# Maize Tuxpeño VS-535 callus from mature embryos compared with mature zygotic embryos (rows 1–161 of 644)

Callus induced for one month in culture from mature zygotic embryos of the tropical maize cultivar Tuxpeño VS-535 was compared with the mature embryos. The mature embryo is a reserve-filled, desiccation-tolerant tissue, while callus is a proliferating, dedifferentiated culture. Proteins were analysed by label-free shotgun mass spectrometry.

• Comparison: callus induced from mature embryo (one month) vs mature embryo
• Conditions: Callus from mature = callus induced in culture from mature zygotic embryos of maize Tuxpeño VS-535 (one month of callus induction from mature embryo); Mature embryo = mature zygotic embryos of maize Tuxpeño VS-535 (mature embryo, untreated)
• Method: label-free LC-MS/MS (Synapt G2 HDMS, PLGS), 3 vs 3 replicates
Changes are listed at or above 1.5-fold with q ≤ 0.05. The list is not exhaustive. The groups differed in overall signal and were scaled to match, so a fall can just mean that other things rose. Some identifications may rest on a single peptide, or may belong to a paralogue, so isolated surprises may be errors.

Of 997 proteins compared, 407 were higher and 237 lower in “Callus from mature” than in “Mature embryo”.

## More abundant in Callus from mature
• Ann6 – Annexin [B4FHT1] — 13-fold, 3/3 agree
• Q43864 – Annexin — 13-fold, 3/3 agree
• ZEAMMB73_Zm00001d018090 – Annexin [A0A1D6HKP7] — 12-fold, 3/3 agree
• GST4_0 – Glutathione S-transferase 4 [A0A3L6GD51] — 9.7-fold, 3/3 agree
• ZEAMMB73_Zm00001d024839 – Glutathione S-transferase2 [C0P5U8] — 9-fold, 3/3 agree
• GST4 – Glutathione S-transferase 4 [P46420] — 8.8-fold, 3/3 agree
• ZEAMMB73_Zm00001d016605 – Actin-7 [A0A1Q1A3L9] — 6.7-fold, 3/3 agree
• ZEAMMB73_Zm00001d019635 – Actin-7 [A0A1D6HZE0] — 6.7-fold, 3/3 agree
• ZEAMMB73_Zm00001d003298 – Actin-7 [A0A1D6E8G3] — 6.6-fold, 3/3 agree
• ZEAMMB73_Zm00001d016508 – Actin-7 [A0A1D6H8D7] — 6.6-fold, 3/3 agree
• ACT7_5 – Actin-7 [A0A3L6ETF5] — 6.5-fold, 3/3 agree
• LOC100282267 – Actin-1 [B4FPG2] — 5.7-fold, 3/3 agree
• ZEAMMB73_Zm00001d045042 – Sucrose synthase [A0A1D6NT59] — 5.6-fold, 3/3 agree
• B6T5K6 – Actin-1 — 5.6-fold, 3/3 agree
• ACT1_5 – Actin-1 [A0A3L6DU51] — 5.6-fold, 3/3 agree
• SH-1 – Sucrose synthase 1 [P04712] — 5.5-fold, 3/3 agree
• Zm00014a_011218 – Sucrose synthase [A0A3L6DB95] — 5.4-fold, 3/3 agree
• sh1 – Sucrose synthase [D2IQA1] — 5.4-fold, 3/3 agree
• B6U1D7 – Sucrose synthase — 5.4-fold, 3/3 agree
• CHIA_0 – Endochitinase A [A0A3L6FUF5] — 5-fold, 3/3 agree
• A0A1X8LQR7 – Uncharacterized protein — 4.8-fold, 3/3 agree
• A0A1X8LQR9 – Uncharacterized protein — 4.8-fold, 3/3 agree
• Zm00014a_027682 – Actin-1 [A0A3L6FQH0] — 4.8-fold, 3/3 agree
• LOC542734 – Glutathione transferase5 [A0A1D6L6U6] — 4.8-fold, 3/3 agree
• lox3 – Lipoxygenase [Q8W0V2] — 4.8-fold, 3/3 agree
• ZEAMMB73_Zm00001d033623 – Lipoxygenase [A0A1D6L0J4] — 4.8-fold, 3/3 agree
• Q9AXG8 – Lipoxygenase — 4.8-fold, 3/3 agree
• GSTU1_1 – Putative glutathione S-transferase GSTU1 [A0A317Y1J7] — 4.7-fold, 3/3 agree
• B6TEL0 – Endochitinase A — 4.7-fold, 3/3 agree
• ZEAMMB73_Zm00001d034421 – Actin-7 [A0A1R3MNR4] — 4.7-fold, 3/3 agree
• ZEAMMB73_Zm00001d004087 – Actin-7 [A0A1D6EDC9] — 4.6-fold, 3/3 agree
• chiA – Chitinase [B8QUV1] — 4.5-fold, 3/3 agree
• Os03g0700400 – Putative linoleate 9S-lipoxygenase 3 [A0A317Y8F5] — 4.5-fold, 3/3 agree
• A0A1X8LR70 – Uncharacterized protein — 4.5-fold, 3/3 agree
• A0A1X8LRQ5 – Uncharacterized protein — 4.5-fold, 3/3 agree
• GST5 – Glutathione transferase [O24595] — 4.4-fold, 3/3 agree
• B4G1E1 – Actin-1 — 4.3-fold, 3/3 agree
• LOC541818 – Mitochondrial prohibitin complex protein 2 [B4FMS7] — 4.2-fold, 3/3 agree
• PHB4 – Prohibitin [Q9M586] — 4.2-fold, 3/3 agree
• PHB1 – Prohibitin [Q9M589] — 4-fold, 3/3 agree
• ZEAMMB73_Zm00001d037152 – Enolase_N domain-containing protein [A0A1D6LUX6] — 3.9-fold, 3/3 agree
• ENO1_7 – Enolase 1 [A0A3L6EAS5] — 3.6-fold, 3/3 agree
• ACT1 – Actin-1 [P02582] — 3.5-fold, 3/3 agree
• Maz63 – Actin [P93638] — 3.4-fold, 3/3 agree
• Maz89 – Actin [P93634] — 3.3-fold, 3/3 agree
• PSAT1 – Phosphoserine aminotransferase [A0A317YJB5] — 3.3-fold, 3/3 agree
• Maz56 – Actin [P93639] — 3.3-fold, 3/3 agree
• Zm00014a_019795 – Actin-3 [A0A317YDH8] — 3.2-fold, 3/3 agree
• ZEAMMB73_Zm00001d034761 – Actin-7 [A0A1D6LAN8] — 3.2-fold, 3/3 agree
• LOC100281811 – Actin-7 [B6SZ83] — 3.2-fold, 3/3 agree
• FRK1 – Fructokinase-1 [Q6XZ79] — 3.2-fold, 2/2 agree
• ACT7_8 – Actin-7 [A0A3L6FJU1] — 3.2-fold, 3/3 agree
• B4FV86 – Actin-1 — 3.2-fold, 3/3 agree

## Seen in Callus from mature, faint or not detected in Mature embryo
• B6SXF5 – Pathogenesis-related protein 1 — 3/3 replicates
• LOC100192117 – Pathogenesis-related protein 10 [Q29SB6] — 3/3 replicates
• PR1_9 – Pathogenesis-related protein 1 [A0A317YDL2] — 3/3 replicates
• G0YVY8 – Pathogenesis-related protein 1 — 3/3 replicates
• PER12_0 – Peroxidase [A0A3L6FVS5] — 3/3 replicates
• LOC100194034 – Peroxidase [B4FH68] — 3/3 replicates
• B6TR52 – Pathogenesis-related protein 1 — 3/3 replicates
• Zm00014a_010416 – Peroxidase [A0A3L6FXT3] — 3/3 replicates
• ap1 – Peroxidase [O04710] — 3/3 replicates
• BG_0 – Basic 7S globulin [A0A3L6FZA4] — 3/3 replicates
• LOC100274481 – Glyco_hydro_18 domain-containing protein [B4G1C2] — 3/3 replicates
• XIPI – Xylanase inhibitor protein 1 [A0A3L6DZ73] — 3/3 replicates
• ZEAMMB73_Zm00001d018966 – Acidic endochitinase [A0A1D6HTN9] — 3/3 replicates
• ZEAMMB73_Zm00001d010920 – S-adenosylmethionine synthase [A0A1D6FUX8] — 3/3 replicates
• B7ZXQ8 – Peroxidase — 3/3 replicates
• Sb03g046810_2 – Peroxidase [A0A3L6FVR8] — 3/3 replicates
• B6UB80 – S-adenosylmethionine synthase — 3/3 replicates
• SAM1_0 – S-adenosylmethionine synthase [A0A3L6DMS4] — 3/3 replicates
• ZEAMMB73_Zm00001d002899 – Peroxidase [A0A1D6E530] — 3/3 replicates
• SAM1_1 – S-adenosylmethionine synthase [A0A3L6GEK5] — 3/3 replicates
• B6TYL3 – S-adenosylmethionine synthase — 3/3 replicates
• SAMS1_1 – S-adenosylmethionine synthase [A0A3L6FLF2] — 3/3 replicates
• LOC100194360 – S-adenosylmethionine synthase [B4FIE9] — 3/3 replicates
• B6T681 – S-adenosylmethionine synthase — 3/3 replicates
• SAMS1_0 – S-adenosylmethionine synthase [A0A3L6DUR6] — 3/3 replicates
• ZEAMMB73_Zm00001d009146 – S-adenosylmethionine synthase [A0A1D6FHW2] — 3/3 replicates
• LOC100282324 – S-adenosylmethionine synthase [K7VC35] — 3/3 replicates
• lipoxygenase – Lipoxygenase [Q9XFL9] — 3/3 replicates
• LOC100276695 – Osmotin-like protein OSM34 [A0A1D6N932] — 3/3 replicates
• PRR3 – Pathogenesis-related protein [A0A3L6FEH2] — 3/3 replicates
• B4FUE7 – S-adenosylmethionine synthase — 3/3 replicates
• B7ZZX9 – Lipoxygenase — 3/3 replicates
• LOX – Lipoxygenase [Q9LKL4] — 3/3 replicates
• LOX1.1_0 – Lipoxygenase [A0A3L6FBM0] — 3/3 replicates
• ZEAMMB73_Zm00001d042541 – Lipoxygenase [A0A1D6N531] — 3/3 replicates
• LIP – Malate synthase, glyoxysomal [P49081] — 3/3 replicates
• gln1-3 – Glutamine synthetase [B4G1P1] — 3/3 replicates
• B6U297 – Lipoxygenase — 3/3 replicates
• B6TVW2 – Germin-like protein — 3/3 replicates
• LOC100273345 – Germin-like protein [B4FUT3] — 3/3 replicates
• GLN4 – Glutamine synthetase root isozyme 3 [P38561] — 3/3 replicates
• LIP_3 – Malate synthase [A0A3L6FQZ6] — 3/3 replicates
• ZEAMMB73_Zm00001d018965 – Xylanase inhibitor protein 1 [A0A1D6HTN8] — 3/3 replicates
• Os08g0231400_0 – Germin-like protein [A0A3L6FTZ5] — 3/3 replicates
• PHI1 – Glucose-6-phosphate isomerase, cytosolic [P49105] — 3/3 replicates
• Q8W531 – S-adenosylmethionine synthase — 3/3 replicates
• ZEAMMB73_Zm00001d017958 – Glutamine synthetase [A0A1D6HJJ8] — 3/3 replicates
• LOC103635381 – Peroxidase [A0A1D6K433] — 3/3 replicates
• ZEAMMB73_Zm00001d025059 – Germin-like protein [A0A1D6J4J1] — 3/3 replicates
• PR1_10 – Pathogenesis-related protein 1 [A0A317YDI2] — 3/3 replicates
• Os08g0231400_1 – Germin-like protein [A0A3L6G5N6] — 3/3 replicates
• LOC100283053 – 1-aminocyclopropane-1-carboxylate oxidase 1 [C0PEP2] — 3/3 replicates
• ZEAMMB73_Zm00001d016708 – Beta-fructofuranosidase_ cell wall isozyme [A0A1D6H9Z1] — 3/3 replicates
• PER2_20 – Peroxidase [A0A317YHM2] — 3/3 replicates

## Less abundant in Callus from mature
• LOC542382 – Globulin-2 [Q7M1Z8] — 21-fold, 3/3 agree
• B6UGJ0 – Globulin-1 S allele — 21-fold, 3/3 agree
• OsI_13867 – Cupincin [A0A317YC42] — 21-fold, 3/3 agree
• ZEAMMB73_Zm00001d034413 – Globulin-2 [A0A1D6L7G4] — 20-fold, 3/3 agree
• ZEAMMB73_Zm00001d048176 – Vicilin-like seed storage protein [A0A1D6PIB7] — 11-fold, 3/3 agree
• LOC103639475 – Vicilin-like seed storage protein [K7W272] — 11-fold, 3/3 agree
• At2g18540 – Vicilin-like seed storage protein [A0A3L6DGJ0] — 11-fold, 3/3 agree
• C5IHD4 – Pyruvate_ phosphate dikinase — 7.5-fold, 3/3 agree
• PER1_1 – 1-Cys peroxiredoxin PER1 [A0A3L6E0A7] — 5.9-fold, 3/3 agree
• PER1 – 1-Cys peroxiredoxin PER1 [A2SZW8] — 5.9-fold, 3/3 agree
• B6SJB3 – Peroxiredoxin — 5.9-fold, 3/3 agree
• LOC100037830 – Thioredoxin domain-containing protein [B4FZB0] — 5.9-fold, 3/3 agree
• MubC5 – Polyubiquitin [Q41751] — 4.8-fold, 2/2 agree
• Q41752 – Clone MubG1 ubiquitin — 4.8-fold, 2/2 agree
• C5IHD9 – Pyruvate_ phosphate dikinase — 4.8-fold, 3/3 agree
• PPDK1 – Pyruvate orthophosphate dikinase 1 [E9NQE5] — 4.8-fold, 3/3 agree
• C5IHD5 – Pyruvate_ phosphate dikinase — 4.7-fold, 3/3 agree
• ZEAMMB73_Zm00001d053838 – Ubiquitin2 [K7UBK6] — 4.7-fold, 2/2 agree
• ubq-1_0 – Polyubiquitin-A [A0A3L6EV15] — 4.7-fold, 2/2 agree
• UBQ10 – Polyubiquitin 10 [A0A3L6F918] — 4.6-fold, 2/2 agree
• ZEAMMB73_Zm00001d053834 – Polyubiquitin containing 7 ubiquitin monomers [Q41754] — 4.6-fold, 2/2 agree
• O81256 – Globulin-1 — 4.5-fold, 3/3 agree
• PPDK2 – Pyruvate_ phosphate dikinase 2 [A0A3L6DVY3] — 4.5-fold, 3/3 agree
• ZEAMMB73_Zm00001d015327 – Ubiquitin1 [A0A1D6H1B5] — 4.5-fold, 2/2 agree
• O81255 – Globulin-1 — 4.5-fold, 3/3 agree
• ubq-1_1 – Polyubiquitin-A [A0A3L6FBC1] — 4.5-fold, 2/2 agree
• PPDK1_1 – Pyruvate_ phosphate dikinase 1_ chloroplastic [A0A3L6EDS2] — 4.4-fold, 3/3 agree
• B7ZYP6 – pyruvate, phosphate dikinase — 4.4-fold, 3/3 agree
• ZEAMMB73_Zm00001d038163 – Pyruvate orthophosphate dikinase1 [A0A1D6M427] — 4.4-fold, 3/3 agree
• ppdk – Pyruvate_ phosphate dikinase [B8YDC0] — 4.4-fold, 3/3 agree
• C5IHF1 – Pyruvate_ phosphate dikinase — 4.4-fold, 3/3 agree
• C5IHC7 – Pyruvate_ phosphate dikinase — 4.4-fold, 3/3 agree
• C5IHD3 – Pyruvate_ phosphate dikinase — 4.3-fold, 3/3 agree
• C5IHD0 – Pyruvate_ phosphate dikinase — 4.3-fold, 3/3 agree
• C5IHD1 – Pyruvate_ phosphate dikinase — 4.3-fold, 3/3 agree
• C5IHE1 – Pyruvate_ phosphate dikinase — 4.2-fold, 3/3 agree
• ZEAMMB73_Zm00001d033357 – 14-3-3-like protein GF14 nu [A0A1D6KXY2] — 4.1-fold, 2/2 agree
• ZEAMMB73_Zm00001d017434 – 14-3-3-like protein GF14 nu [A0A1Q1A8W7] — 4.1-fold, 2/2 agree
• ENO1_1 – Enolase 1 [A0A3L6FDZ8] — 4-fold, 3/3 agree
• C5IHC4 – Pyruvate_ phosphate dikinase — 4-fold, 3/3 agree
• GF14D_4 – 14-3-3-like protein GF14-D [A0A3L6DCW1] — 3.9-fold, 2/2 agree
• ZEAMMB73_Zm00001d010321 – Pyruvate orthophosphate dikinase2 [A0A1D6FQF0] — 3.8-fold, 3/3 agree
• atp1 – ATP synthase subunit alpha [Q1KKB1] — 3.8-fold, 3/3 agree
• atp1-a2 – ATP synthase subunit alpha [Q6R987] — 3.8-fold, 3/3 agree
• TUBB8 – Tubulin beta-8 chain [Q41785] — 3.8-fold, 2/2 agree
• TUBB5 – Tubulin beta-5 chain [Q43697] — 3.8-fold, 2/2 agree
• GRF1_4 – 14-3-3-like protein GF14-6 [A0A3L6FUT9] — 3.8-fold, 2/2 agree
• GRF1 – 14-3-3-like protein GF14-6 [P49106] — 3.8-fold, 2/2 agree
• C5IHC9 – Pyruvate_ phosphate dikinase — 3.8-fold, 3/3 agree
• ATPA – ATP synthase subunit alpha, mitochondrial [P05494] — 3.8-fold, 3/3 agree
• C5IHE4 – Pyruvate_ phosphate dikinase — 3.8-fold, 3/3 agree
• C5IHD6 – Pyruvate_ phosphate dikinase — 3.7-fold, 3/3 agree
• LOC100383576 – Tubulin beta chain [C0PH85] — 3.7-fold, 2/2 agree
• O81253 – Globulin-1 — 3.5-fold, 3/3 agree

Annexins, glutathione S-transferases, actins, sucrose synthase and chitinases are higher in callus, and pathogenesis-related proteins and several peroxidases were detected only there. Storage globulins, 1-Cys peroxiredoxin PER1, pyruvate orthophosphate dikinase and polyubiquitin are lower, consistent with the callus leaving the seed maturation program. Some storage globulins remain in the callus, likely from residual explant tissue.